Homo sapiens ELP3 (Elongator complex protein 3) (entries 1 to 208 of 626)

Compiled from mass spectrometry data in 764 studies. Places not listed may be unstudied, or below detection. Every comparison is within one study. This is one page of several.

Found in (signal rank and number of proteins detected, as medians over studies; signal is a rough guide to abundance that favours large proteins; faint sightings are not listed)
- CA1 region of hippocampus [no. 200 of 5300 (1 study)]
- perirhinal cortex [no. 230 of 4900 (1 study)]
- D283 Med cells [no. 1300 of 9600 (1 study)]
- medulloblastoma tumor [no. 1400 of 8300 (1 study)]
- HEK293 Flp-In cells [no. 1400 of 8400 (1 study)]
- pancreatic cancer cells [no. 1200 of 6300 (3 studies, 920 to 1300)]
- NCI-H660 cells [no. 1600 of 9500 (1 study)]
- 1321N1 cells [no. 1800 of 11000 (1 study)]
- LS180 cells [no. 1900 of 11000 (1 study)]
- lymphoma cell lines [no. 1700 of 9100 (1 study)]
- MOLM-13 cells [no. 1400 of 5800 (3 studies, 1100 to 2400)]
- giant cell tumor of bone cells [no. 1600 of 7000 (1 study)]
- U-87 MG cells [no. 1600 of 7400 (3 studies, 1100 to 2500)]
- CHP-212 cells [no. 830 of 1900 (1 study)]
- placenta barrier model [no. 1600 of 7000 (1 study)]
- T-REx-293 cells [no. 1700 of 7100 (2 studies, 1400 to 1900)]
- COR-L24 cells [no. 1800 of 8500 (1 study)]
- pancreatic islets [no. 1700 of 6900 (1 study)]
- A2780 cells [no. 1700 of 7300 (3 studies, 1400 to 2400)]
- HCCLM3 cells [no. 1600 of 5800 (1 study)]
- GP2d cells [no. 1600 of 6200 (1 study)]
- T24 cells [no. 1800 of 7700 (2 studies, 1600 to 2000)]
- colon cancer cells [no. 1600 of 6100 (1 study)]
- A673 cells [no. 1600 of 5900 (2 studies, 750 to 2500)]
- K562 cells [no. 1600 of 6200 (20 studies, middle half 1500 to 2000)]
- QBI-293 cells [no. 1800 of 7000 (1 study)]
- Flp-In 293 cells [no. 1900 of 7700 (1 study)]
- BT-549 cells [no. 1600 of 5900 (4 studies, 1400 to 2100)]
- adrenal gland [no. 1800 of 6900 (2 studies, 1600 to 2000)]
- KM12 cells [no. 1800 of 6700 (1 study)]
- TEX cells [no. 1800 of 6800 (1 study)]
- KCNR cells [no. 2100 of 8700 (1 study)]
- NB1 cells [no. 2000 of 8300 (2 studies)]
- OPM-2 cells [no. 2000 of 8100 (1 study)]
- PSN1 cells [no. 2100 of 8900 (1 study)]
- VL-17A cells [no. 1800 of 6100 (1 study)]
- glioma stem cells [no. 1900 of 7000 (3 studies, 1700 to 3900)]
- HEK293A cells [no. 1500 of 4400 (1 study)]
- T2 cells [no. 1600 of 4700 (1 study)]
- HaCaT cells [no. 2100 of 8400 (3 studies, 1500 to 2900)]
- HT-29 cells [no. 2100 of 8300 (4 studies, 2000 to 4300)]
- A549 cells (Homo sapiens with Simian adenovirus Y25 with Severe acute respiratory syndrome coronavirus 2) [no. 1800 of 6400 (1 study)]
- Flp-In T-REx 293 cells [no. 2100 of 8300 (1 study)]
- stem cell-derived cerebral organoids [no. 1700 of 5600 (1 study)]
- Burkitt lymphoma tumor [no. 1600 of 4900 (1 study)]
- OVCAR-8 cells [no. 1800 of 6300 (2 studies, 110 to 3600)]
- HMC3 cells [no. 2100 of 8200 (1 study)]
- Ewing sarcoma xenograft tumors (Homo sapiens with Mus musculus) [no. 1700 of 5600 (1 study)]
- HMy2.C1R cells [no. 2000 of 7700 (1 study)]
- hippocampus [no. 1700 of 5000 (2 studies, 200 to 3100)]
- metastatic pancreatic ductal adenocarcinoma tumor [no. 2000 of 7000 (1 study)]
- HFFF-TERT fibroblasts (Homo sapiens with Human betaherpesvirus 5) [no. 2100 of 7800 (1 study)]
- trophectoderm-like cells [no. 2200 of 8600 (1 study)]
- H1299 cells [no. 2000 of 7300 (3 studies, 1900 to 3600)]
- SEM cells [no. 2100 of 8100 (1 study)]
- SK-MEL-28 cells [no. 2500 of 11000 (1 study)]
- DU145 cells [no. 1900 of 6200 (2 studies, 1400 to 2400)]
- cancer cell lines [no. 2000 of 6900 (2 studies)]
- iPSC-derived neuronal cells [no. 2100 of 7600 (1 study)]
- osteoblasts [no. 2000 of 7100 (1 study)]
- A375R cells [no. 1800 of 5600 (1 study)]
- BT-474 cells [no. 1900 of 5800 (4 studies, 320 to 3300)]
- RD cells [no. 2200 of 7700 (2 studies, 1500 to 2800)]
- Mast97 cells [no. 2300 of 8700 (1 study)]
- pluripotent stem cells [no. 1900 of 5600 (1 study)]
- osteosarcoma cells [no. 2100 of 7100 (1 study)]
- K029A cells [no. 2000 of 6600 (1 study)]
- umbilical vein endothelial cells [no. 2000 of 6200 (2 studies, 1700 to 2200)]
- induced pluripotent stem cells [no. 2200 of 7700 (15 studies, middle half 1900 to 2800)]
- cortical organoids [no. 1800 of 4800 (3 studies, 1600 to 2400)]
- dermal fibroblasts [no. 2200 of 7500 (2 studies, 1900 to 2500)]
- iPS cells [no. 2100 of 7100 (2 studies, 1700 to 2600)]
- cultured cancer cells [no. 2300 of 8300 (1 study)]
- MCF10A cells [no. 2100 of 7200 (5 studies, 1500 to 2900)]
- SNU-387 cells [no. 2000 of 6300 (2 studies, 970 to 3100)]
- H460 cells [no. 2100 of 6500 (1 study)]
- A549 cells (Homo sapiens with Influenza B virus) [no. 1900 of 5300 (1 study)]
- MAST109 cells [no. 2400 of 8700 (1 study)]
- HaCaT cells (Homo sapiens with Human alphaherpesvirus 1) [no. 1900 of 5800 (1 study)]
- HepAD38 cells [no. 1700 of 4400 (1 study)]
- skin fibroblasts [no. 2200 of 7300 (2 studies, 1900 to 2600)]
- IGROV1 cells [no. 1900 of 5200 (1 study)]
- HCT116 cells [no. 2000 of 5700 (28 studies, middle half 1800 to 2300)]
- U1 cells (Homo sapiens with Human immunodeficiency virus 1) [no. 2100 of 6400 (1 study)]
- low-grade serous ovarian cancer cells [no. 1500 of 3400 (1 study)]
- iPSC-derived retinal pigment epithelium [no. 2300 of 7600 (1 study)]
- T cells [no. 1900 of 5100 (3 studies, 1400 to 2900)]
- 22Rv1 cells [no. 2000 of 6000 (5 studies, 1600 to 2900)]
- iPSC-derived neural cells [no. 2400 of 8300 (1 study)]
- Huh7 cells (Homo sapiens with SARS coronavirus) [no. 2100 of 6500 (1 study)]
- BLM cells [no. 2300 of 7700 (1 study)]
- medulloblastoma [no. 2300 of 7700 (2 studies, 1400 to 3300)]
- ES-2 cells [no. 1900 of 4800 (1 study)]
- SW1463 cells [no. 2500 of 8600 (1 study)]
- jejunal enteroids [no. 2200 of 6700 (1 study)]
- NCH82 cells [no. 1400 of 2600 (1 study)]
- liver spheroids [no. 2100 of 5900 (1 study)]
- NT2-D1 cells [no. 1900 of 4800 (1 study)]
- T47D cells [no. 2000 of 5200 (6 studies, 1700 to 3400)]
- Jurkat cells [no. 2300 of 7100 (10 studies, middle half 1800 to 2600)]
- hTERT RPE-1 cells [no. 2400 of 7800 (2 studies, 2200 to 2600)]
- sperm [no. 1900 of 5000 (3 studies, 1500 to 3400)]
- OKF6/TERT1 cells [no. 1800 of 4100 (1 study)]
- iPSC-derived midbrain progenitor cells [no. 2200 of 6700 (1 study)]
- cervical squamous cell carcinoma cells [no. 2200 of 6300 (1 study)]
- JeKo-1 cells [no. 2100 of 5500 (1 study)]
- 293T cells [no. 2400 of 7600 (1 study)]
- AML cells [no. 2100 of 5700 (3 studies, 1400 to 2700)]
- DLD-1 cells [no. 2100 of 5600 (6 studies, 1700 to 2300)]
- Huh7 cells (Homo sapiens with MERS coronavirus) [no. 2300 of 6900 (1 study)]
- SK-N-SH cells (Homo sapiens with Severe acute respiratory syndrome coronavirus 2) [no. 1900 of 4600 (1 study)]
- exocrine pancreas [no. 2300 of 6700 (1 study)]
- AsPC-1 cells [no. 2300 of 6700 (1 study)]
- OCI-AML5 cells [no. 2200 of 5900 (1 study)]
- U2OS cells [no. 2200 of 5900 (16 studies, middle half 1900 to 2800)]
- 293T cells (Homo sapiens with Severe acute respiratory syndrome coronavirus 2) [no. 2500 of 7600 (1 study)]
- SK-N-BE(2) cells [no. 2300 of 6600 (2 studies, 2100 to 2500)]
- iPSC-derived cardiomyocyte differentiation culture [no. 1900 of 4400 (1 study)]
- Ramos cells [no. 2100 of 5500 (4 studies, 1200 to 2900)]
- iPSC-derived cardiomyocytes [no. 2300 of 6400 (4 studies, 2000 to 2700)]
- A431 cells [no. 2500 of 7900 (3 studies, 2200 to 5300)]
- CD8+ T cells [no. 1500 of 2900 (1 study)]
- HEK293T cells [no. 2300 of 6300 (30 studies, middle half 1900 to 2600)]
- LP-1 cells [no. 2600 of 8100 (1 study)]
- Huh7 cells [no. 2500 of 7500 (8 studies, middle half 2200 to 2700)]
- imBMEP-A cells [no. 1700 of 3500 (1 study)]
- lentoid bodies [no. 2700 of 8700 (1 study)]
- AMO-1 cells [no. 2100 of 5300 (1 study)]
- MO3.13 cells [no. 1600 of 3200 (1 study)]
- A549 cells [no. 2300 of 6500 (23 studies, middle half 1900 to 2800)]
- HEK293 cells [no. 2400 of 6800 (36 studies, middle half 2000 to 2900)]
- MV4-11 cells [no. 2300 of 6300 (6 studies, 1300 to 2700)]
- LNCaP cells [no. 2300 of 6300 (5 studies, 1600 to 4300)]
- LX-2 cells [no. 2500 of 7300 (2 studies, 2400 to 2600)]
- NIH:OVCAR-3 cells [no. 2100 of 4900 (1 study)]
- urothelial cells [no. 2600 of 7500 (1 study)]
- SK-MEL-147 cells [no. 2600 of 8000 (1 study)]
- OECM-1 cells [no. 2400 of 6700 (1 study)]
- dermal microvascular endothelial cells [no. 2400 of 6700 (2 studies, 1600 to 3300)]
- cholangiocytes [no. 2600 of 7500 (1 study)]
- HAP1 cells [no. 2500 of 7100 (10 studies, middle half 1500 to 2700)]
- MOLT-4 cells [no. 2200 of 5600 (2 studies, 2000 to 2500)]
- renal proximal tubular epithelial cells [no. 2600 of 7500 (1 study)]
- pheochromocytoma cells [no. 1800 of 3600 (1 study)]
- SW620 cells [no. 2400 of 6800 (3 studies, 2400 to 2700)]
- limbal epithelial stem cells [no. 1900 of 4100 (1 study)]
- renal proximal tubular epithelial cells (Homo sapiens with BK polyomavirus) [no. 2600 of 7500 (1 study)]
- bone marrow mesenchymal stem cells [no. 2200 of 5500 (2 studies, 1900 to 2600)]
- skin [no. 2200 of 5200 (3 studies, 1400 to 2500)]
- kidney tubules [no. 2100 of 5000 (1 study)]
- GAMG cells [no. 2600 of 7400 (1 study)]
- HD-MB03 cells [no. 2000 of 4300 (2 studies, 1400 to 2500)]
- substantia nigra [no. 2200 of 5200 (1 study)]
- SNU-C5 cells (Homo sapiens with Escherichia coli) [no. 2900 of 9100 (1 study)]
- HepG2 cells [no. 2400 of 6200 (19 studies, middle half 1600 to 2800)]
- SupT1 cells [no. 1500 of 2300 (1 study)]
- tumor pericytes [no. 2300 of 5600 (1 study)]
- EOL-1 cells [no. 2300 of 5900 (1 study)]
- iPSC-derived dopaminergic neurons [no. 2800 of 8800 (1 study)]
- Huh7 cells (Homo sapiens with Severe acute respiratory syndrome coronavirus 2) [no. 2700 of 7600 (1 study)]
- LM3 cells [no. 2200 of 5300 (1 study)]
- OE33 cells [no. 2300 of 5500 (1 study)]
- NCI-H1568 cells [no. 2600 of 7200 (1 study)]
- A375 cells [no. 2400 of 6100 (11 studies, middle half 2100 to 2700)]
- MIA PaCa-2 cells [no. 2400 of 6100 (8 studies, middle half 1900 to 2500)]
- JHOC-5 cells [no. 2500 of 6900 (2 studies, 1600 to 3500)]
- HL-60 cells [no. 2300 of 5700 (3 studies, 1200 to 2600)]
- induced neurons [no. 2600 of 7000 (4 studies, 1800 to 3800)]
- AC16 cells [no. 2500 of 6500 (2 studies, 1800 to 3200)]
- bladder cancer cell lines [no. 2200 of 4900 (1 study)]
- urothelial cells (Homo sapiens with BK polyomavirus) [no. 2700 of 7500 (1 study)]
- PC-3 cells [no. 2600 of 6900 (7 studies, 2100 to 3900)]
- patient-derived tumoroids [no. 2500 of 6600 (1 study)]
- A-498 cells [no. 2700 of 7400 (1 study)]
- SH-SY5Y cells [no. 2700 of 7500 (11 studies, middle half 2200 to 3400)]
- differentiated neural progenitor cells [no. 2400 of 5900 (1 study)]
- OCI-Ly1 cells [no. 2800 of 7900 (1 study)]
- prostate cancer cells [no. 3100 of 9600 (1 study)]
- neural stem cells [no. 2900 of 8400 (2 studies, 2600 to 3100)]
- iPSC-derived cardiac cells [no. 2600 of 6800 (1 study)]
- SIG-M5 cells [no. 2400 of 5800 (1 study)]
- NCI-H23 cells [no. 2300 of 5400 (2 studies, 1500 to 3100)]
- embryonic stem cells [no. 2700 of 7200 (5 studies, 2200 to 3700)]
- leukemic stem/progenitor cells [no. 2800 of 7800 (1 study)]
- OVSAHO cells [no. 2200 of 5000 (1 study)]
- RT-112 cells [no. 1600 of 2600 (2 studies, 1500 to 1700)]
- RS4;11 cells [no. 2400 of 5800 (1 study)]
- RC-K8 cells [no. 2800 of 7800 (1 study)]
- iPSC-derived neurons [no. 2800 of 7500 (4 studies, 1900 to 3300)]
- UM-UC-3 cells [no. 2100 of 4100 (2 studies, 1800 to 2300)]
- U937 cells [no. 2500 of 6100 (4 studies, 2300 to 3000)]
- mobilized peripheral blood CD34+ cells [no. 2900 of 8300 (1 study)]
- SNU-C5 cells [no. 2900 of 8000 (1 study)]
- LS1034 cells [no. 2900 of 7900 (1 study)]
- MD55A3 cells [no. 2800 of 7700 (1 study)]
- KYSE-270 cells [no. 2900 of 8300 (1 study)]
- U251 cells [no. 2600 of 6600 (2 studies, 2000 to 3300)]
- brain [no. 2300 of 5100 (3 studies, 2000 to 3100)]
- pancreatic stellate cells [no. 2100 of 4200 (1 study)]
- skin tumor [no. 2600 of 6500 (1 study)]
- urothelial tumoroids [no. 2000 of 3800 (1 study)]
- hESC-derived organoids [no. 2800 of 7200 (1 study)]
- KM12SM cells [no. 2700 of 6700 (1 study)]
- liver sinusoidal endothelial cells [no. 2700 of 6800 (1 study)]
- UT-7 cells [no. 2500 of 5900 (1 study)]
- PLB-985 cells [no. 2500 of 5900 (1 study)]
- MCF-7 cells [no. 2700 of 6600 (17 studies, middle half 2200 to 3400)]
- kidney tubular epithelial cells [no. 3200 of 9200 (1 study)]